Title: TRH Pro-thyrotropin-releasing hormone, Homo sapiens [P20396]

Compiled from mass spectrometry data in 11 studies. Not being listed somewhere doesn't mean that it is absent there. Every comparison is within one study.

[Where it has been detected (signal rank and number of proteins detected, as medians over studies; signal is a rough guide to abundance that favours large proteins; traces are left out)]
  vitreous humor | no. 200 of 550 (2 studies, 150 to 240)
  aqueous humor | no. 480 of 780 (3 studies, 350 to 560)
  neural stem cell spheroids | no. 1400 of 2600 (1 study)
  cardiac organoids | no. 1900 of 3400 (1 study)
  uterine fluid | no. 1600 of 2400 (1 study)
  naive pluripotent stem cells | no. 2800 of 4300 (1 study)
  Kasumi-1 cells | no. 4000 of 5900 (1 study)

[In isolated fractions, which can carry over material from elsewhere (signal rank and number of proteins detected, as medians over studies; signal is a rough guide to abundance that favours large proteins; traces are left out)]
  iPSC-derived cardiomyocytes, culture medium | no. 5 of 1500 (1 study)

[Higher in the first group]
  directed maturation protocol vs serum-free protocol, in human pluripotent stem cell-derived cardiac organoids: 2.5-fold (n=4)
  day 21 neural stem cells vs day 0 iPSCs, in 3D neural stem cell spheroids derived from human SBAD2 iPSCs by neural induction vs human SBAD2 induced pluripotent stem cells: quantified only in D21 control (n=5)